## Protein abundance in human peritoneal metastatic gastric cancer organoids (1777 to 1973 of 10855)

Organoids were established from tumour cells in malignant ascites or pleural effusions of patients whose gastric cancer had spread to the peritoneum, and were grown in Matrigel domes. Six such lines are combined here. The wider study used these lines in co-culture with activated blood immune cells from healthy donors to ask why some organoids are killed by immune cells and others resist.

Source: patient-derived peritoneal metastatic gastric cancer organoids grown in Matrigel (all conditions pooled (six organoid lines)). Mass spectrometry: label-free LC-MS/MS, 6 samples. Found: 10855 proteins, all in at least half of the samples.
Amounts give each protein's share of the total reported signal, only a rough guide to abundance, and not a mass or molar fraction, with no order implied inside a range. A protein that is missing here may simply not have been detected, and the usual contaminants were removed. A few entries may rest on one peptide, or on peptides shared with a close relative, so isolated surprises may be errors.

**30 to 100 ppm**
* AACS, Acetoacetyl-CoA synthetase [Q86V21]
* ACSL1, Long-chain-fatty-acid--CoA ligase 1 [P33121]
* ACY1, Aminoacylase-1 [Q03154]
* ADPGK, ADP-dependent glucokinase [Q9BRR6]
* AGK, Acylglycerol kinase, mitochondrial [Q53H12]
* AGRN, Agrin [O00468]
* AHCTF1, Protein ELYS [Q8WYP5]
* AKR7A3, Aldo-keto reductase family 7 member A3 [O95154]
* ALDH4A1, Delta-1-pyrroline-5-carboxylate dehydrogenase, mitochondrial [P30038]
* ALG5, Dolichyl-phosphate beta-glucosyltransferase [Q9Y673]
* AP1G1, AP-1 complex subunit gamma-1 [O43747]
* APOO, MICOS complex subunit MIC26 [Q9BUR5]
* ARFIP1, Arfaptin-1 [P53367]
* ARMC10, Armadillo repeat-containing protein 10 [Q8N2F6]
* ARRB1, Beta-arrestin-1 [P49407]
* BAIAP2, BAR/IMD domain-containing adapter protein 2 [Q9UQB8]
* BANF1, Barrier-to-autointegration factor [O75531]
* BCAT2, Branched-chain-amino-acid aminotransferase, mitochondrial [O15382]
* BPNT2, Golgi-resident adenosine 3',5'-bisphosphate 3'-phosphatase [Q9NX62]
* BTF3, Transcription factor BTF3 [P20290]
* BUD31, Protein BUD31 homolog [P41223]
* C4A, Complement C4-A [P0C0L4]
* CAB39, Calcium-binding protein 39 [Q9Y376]
* CANT1, Soluble calcium-activated nucleotidase 1 [Q8WVQ1]
* CARM1, Histone-arginine methyltransferase CARM1 [Q86X55]
* CCDC86, Coiled-coil domain-containing protein 86 [Q9H6F5]
* CD46, Membrane cofactor protein [P15529]
* CDC23, Cell division cycle protein 23 homolog [Q9UJX2]
* CDH1, Cadherin-1 [P12830]
* CEACAM1, Cell adhesion molecule CEACAM1 [P13688]
* CHMP1B, Charged multivesicular body protein 1b [Q7LBR1]
* CHP1, Calcineurin B homologous protein 1 [Q99653]
* CLIC4, Chloride intracellular channel protein 4 [Q9Y696]
* CLPTM1, Putative lipid scramblase CLPTM1 [O96005]
* CMAS, N-acylneuraminate cytidylyltransferase [Q8NFW8]
* COL6A1, Collagen alpha-1(VI) chain [P12109]
* CPSF3, Cleavage and polyadenylation specificity factor subunit 3 [Q9UKF6]
* CRKL, Crk-like protein [P46109]
* CRYZ, Quinone oxidoreductase [Q08257]
* CSTF1, Cleavage stimulation factor subunit 1 [Q05048]
* CTSL, Procathepsin L [P07711]
* CWF19L2, CWF19-like protein 2 [Q2TBE0]
* CYBA, Cytochrome b-245 light chain [P13498]
* DHRS1, Dehydrogenase/reductase SDR family member 1 [Q96LJ7]
* DHX30, ATP-dependent RNA helicase DHX30 [Q7L2E3]
* DIABLO, Diablo IAP-binding mitochondrial protein [Q9NR28]
* DNAJA3, DnaJ homolog subfamily A member 3, mitochondrial [Q96EY1]
* DNAJC10, DnaJ homolog subfamily C member 10 [Q8IXB1]
* DYNC1I2, Cytoplasmic dynein 1 intermediate chain 2 [Q13409]
* DYNLL2, Dynein light chain 2, cytoplasmic [Q96FJ2]
* EI24, Etoposide-induced protein 2.4 homolog [O14681]
* EIF3G, Eukaryotic translation initiation factor 3 subunit G [O75821]
* EIF3K, Eukaryotic translation initiation factor 3 subunit K [Q9UBQ5]
* EIF4G2, Eukaryotic translation initiation factor 4 gamma 2 [P78344]
* EMC2, ER membrane protein complex subunit 2 [Q15006]
* ENY2, Transcription and mRNA export factor ENY2 [Q9NPA8]
* F10, Coagulation factor X [P00742]
* FAM136A, Protein FAM136A [Q96C01]
* FAM98A, Protein FAM98A [Q8NCA5]
* FAM98B, Protein FAM98B [Q52LJ0]
* FDX1, Adrenodoxin, mitochondrial [P10109]
* FIP1L1, Pre-mRNA 3'-end-processing factor FIP1 [Q6UN15]
* FLII, Protein flightless-1 homolog [Q13045]
* GBA1, Lysosomal acid glucosylceramidase [P04062]
* GCA, Grancalcin [P28676]
* GLB1, Beta-galactosidase [P16278]
* GLRX, Glutaredoxin-1 [P35754]
* GNG5, Guanine nucleotide-binding protein G(I)/G(S)/G(O) subunit gamma-5 [P63218]
* GPAA1, GPI-anchor transamidase component GPAA1 [O43292]
* GPD1L, Glycerol-3-phosphate dehydrogenase 1-like protein [Q8N335]
* GPR158, Metabotropic glycine receptor [Q5T848]
* GSDMB, Gasdermin-B [Q8TAX9]
* H1-2, Histone H1.2 [P16403]
* HEBP2, Heme-binding protein 2 [Q9Y5Z4]
* HGD, Homogentisate 1,2-dioxygenase [Q93099]
* HMGCS2, Hydroxymethylglutaryl-CoA synthase, mitochondrial [P54868]
* IL1RN, Interleukin-1 receptor antagonist protein [P18510]
* IQGAP2, Ras GTPase-activating-like protein IQGAP2 [Q13576]
* ITGB6, Integrin beta-6 [P18564]
* ITPR3, Inositol 1,4,5-trisphosphate-gated calcium channel ITPR3 [Q14573]
* KIF13B, Kinesin-like protein KIF13B [Q9NQT8]
* KIF7, Kinesin-like protein KIF7 [Q2M1P5]
* KLC2, Kinesin light chain 2 [Q9H0B6]
* LIN7C, Protein lin-7 homolog C [Q9NUP9]
* LLGL2, LLGL scribble cell polarity complex component 2 [Q6P1M3]
* LMF2, Lipase maturation factor 2 [Q9BU23]
* LNPK, Endoplasmic reticulum junction formation protein lunapark [Q9C0E8]
* MAP2K1, Dual specificity mitogen-activated protein kinase kinase 1 [Q02750]
* MAP2K2, Dual specificity mitogen-activated protein kinase kinase 2 [P36507]
* MAPKAPK5, MAP kinase-activated protein kinase 5 [Q8IW41]
* MAT2B, Methionine adenosyltransferase 2 subunit beta [Q9NZL9]
* MET, Hepatocyte growth factor receptor [P08581]
* MOB4, MOB-like protein phocein [Q9Y3A3]
* MRPL13, Large ribosomal subunit protein uL13m [Q9BYD1]
* MRPL24, Large ribosomal subunit protein uL24m [Q96A35]
* MRPL39, Large ribosomal subunit protein mL39 [Q9NYK5]
* MRPL4, Large ribosomal subunit protein uL4m [Q9BYD3]
* MRPL43, Large ribosomal subunit protein mL43 [Q8N983]
* MRPL45, Large ribosomal subunit protein mL45 [Q9BRJ2]
* MRPL46, Large ribosomal subunit protein mL46 [Q9H2W6]
* MRPL53, Large ribosomal subunit protein mL53 [Q96EL3]
* MRPL57, Large ribosomal subunit protein mL63 [Q9BQC6]
* MRPL58, Large ribosomal subunit protein mL62 [Q14197]
* MRPS18A, Large ribosomal subunit protein mL66 [Q9NVS2]
* MRPS24, Small ribosomal subunit protein uS3m [Q96EL2]
* MRPS27, Small ribosomal subunit protein mS27 [Q92552]
* MRPS5, Small ribosomal subunit protein uS5m [P82675]
* MRPS6, Small ribosomal subunit protein bS6m [P82932]
* MTHFD2, Bifunctional methylenetetrahydrofolate dehydrogenase/cyclohydrolase, mitochondrial [P13995]
* MYCBP, c-Myc-binding protein [Q99417]
* NAA10, N-alpha-acetyltransferase 10 [P41227]
* NAPG, Gamma-soluble NSF attachment protein [Q99747]
* NCBP1, Nuclear cap-binding protein subunit 1 [Q09161]
* NCBP2, Nuclear cap-binding protein subunit 2 [P52298]
* NDRG3, Protein NDRG3 [Q9UGV2]
* NDUFA11, NADH dehydrogenase [ubiquinone] 1 alpha subcomplex subunit 11 [Q86Y39]
* NDUFAF3, NADH dehydrogenase [ubiquinone] 1 alpha subcomplex assembly factor 3 [Q9BU61]
* NDUFS5, NADH dehydrogenase [ubiquinone] iron-sulfur protein 5 [O43920]
* NEDD8, Ubiquitin-like protein NEDD8 [Q15843]
* NME3, Nucleoside diphosphate kinase 3 [Q13232]
* NMT1, Glycylpeptide N-tetradecanoyltransferase 1 [P30419]
* NUDCD1, NudC domain-containing protein 1 [Q96RS6]
* NUP107, Nuclear pore complex protein Nup107 [P57740]
* NUP153, Nuclear pore complex protein Nup153 [P49790]
* NUP54, Nucleoporin p54 [Q7Z3B4]
* ORMDL3, ORM1-like protein 3 [Q8N138]
* P4HA2, Prolyl 4-hydroxylase subunit alpha-2 [O15460]
* PDCD11, Protein RRP5 homolog [Q14690]
* PDE12, 2',5'-phosphodiesterase 12 [Q6L8Q7]
* PLD3, 5'-3' exonuclease PLD3 [Q8IV08]
* PLXNB2, Plexin-B2 [O15031]
* POGZ, Pogo transposable element with ZNF domain [Q7Z3K3]
* POLDIP2, Polymerase delta-interacting protein 2 [Q9Y2S7]
* POLR2E, DNA-directed RNA polymerases I, II, and III subunit RPABC1 [P19388]
* PPID, Peptidyl-prolyl cis-trans isomerase D [Q08752]
* PPIH, Peptidyl-prolyl cis-trans isomerase H [O43447]
* PRKAR1A, cAMP-dependent protein kinase type I-alpha regulatory subunit [P10644]
* PSMD10, 26S proteasome non-ATPase regulatory subunit 10 [O75832]
* PTCD3, Small ribosomal subunit protein mS39 [Q96EY7]
* PWP1, Periodic tryptophan protein 1 homolog [Q13610]
* RAB3D, Ras-related protein Rab-3D [O95716]
* RAB4A, Ras-related protein Rab-4A [P20338]
* RBM17, Splicing factor 45 [Q96I25]
* RHEB, GTP-binding protein Rheb [Q15382]
* RHOF, Rho-related GTP-binding protein RhoF [Q9HBH0]
* RHOT2, Mitochondrial Rho GTPase 2 [Q8IXI1]
* RPA2, Replication protein A 32 kDa subunit [P15927]
* RRP1, Ribosomal RNA processing protein 1 homolog A [P56182]
* RRP12, RRP12-like protein [Q5JTH9]
* RRP8, Ribosomal RNA-processing protein 8 [O43159]
* RRP9, U3 small nucleolar RNA-interacting protein 2 [O43818]
* S100A13, Protein S100-A13 [Q99584]
* SACM1L, Phosphatidylinositol-3-phosphatase SAC1 [Q9NTJ5]
* SAMHD1, Deoxynucleoside triphosphate triphosphohydrolase SAMHD1 [Q9Y3Z3]
* SARG, Specifically androgen-regulated gene protein [Q9BW04]
* SCFD1, Sec1 family domain-containing protein 1 [Q8WVM8]
* SDF2, Stromal cell-derived factor 2 [Q99470]
* SDHD, Succinate dehydrogenase [ubiquinone] cytochrome b small subunit, mitochondrial [O14521]
* SEC16A, Protein transport protein Sec16A [O15027]
* SELENOF, Selenoprotein F [O60613]
* SERPINB9, Serpin B9 [P50453]
* SH3BGRL2, SH3 domain-binding glutamic acid-rich-like protein 2 [Q9UJC5]
* SLC16A1, Monocarboxylate transporter 1 [P53985]
* SLC25A20, Mitochondrial carnitine/acylcarnitine carrier protein [O43772]
* SLC39A7, Zinc transporter SLC39A7 [Q92504]
* SMC3, Structural maintenance of chromosomes protein 3 [Q9UQE7]
* SNAP23, Synaptosomal-associated protein 23 [O00161]
* SNX2, Sorting nexin-2 [O60749]
* SNX9, Sorting nexin-9 [Q9Y5X1]
* SON, Protein SON [P18583]
* SPAG9, C-Jun-amino-terminal kinase-interacting protein 4 [O60271]
* SRSF10, Serine/arginine-rich splicing factor 10 [O75494]
* STIM1, Stromal interaction molecule 1 [Q13586]
* SUMF2, Inactive C-alpha-formylglycine-generating enzyme 2 [Q8NBJ7]
* TEC, Tyrosine-protein kinase Tec [P42680]
* TFF2, Trefoil factor 2 [Q03403]
* THOC2, THO complex subunit 2 [Q8NI27]
* TIMM23, Mitochondrial import inner membrane translocase subunit Tim23 [O14925]
* TJP1, Tight junction protein 1 [Q07157]
* TLN2, Talin-2 [Q9Y4G6]
* TMA7, Translation machinery-associated protein 7 [Q9Y2S6]
* TMEM167A, Protein kish-A [Q8TBQ9]
* TMEM214, Transmembrane protein 214 [Q6NUQ4]
* TMOD3, Tropomodulin-3 [Q9NYL9]
* TRMT112, Multifunctional methyltransferase subunit TRM112-like protein [Q9UI30]
* TUBB6, Tubulin beta-6 chain [Q9BUF5]
* UBAP2L, Ubiquitin-associated protein 2-like [Q14157]
* UCHL3, Ubiquitin carboxyl-terminal hydrolase isozyme L3 [P15374]
* UFD1, Ubiquitin recognition factor in ER-associated degradation protein 1 [Q92890]
* USP39, Ubiquitin carboxyl-terminal hydrolase 39 [Q53GS9]
* VIM, Vimentin [P08670]
* WBP11, WW domain-binding protein 11 [Q9Y2W2]
* WDR82, WD repeat-containing protein 82 [Q6UXN9]
* YIPF4, Protein YIPF4 [Q9BSR8]
* YKT6, Synaptobrevin homolog YKT6 [O15498]
* YTHDF3, YTH domain-containing family protein 3 [Q7Z739]
* ZC3H7B, Zinc finger CCCH domain-containing protein 7B [Q9UGR2]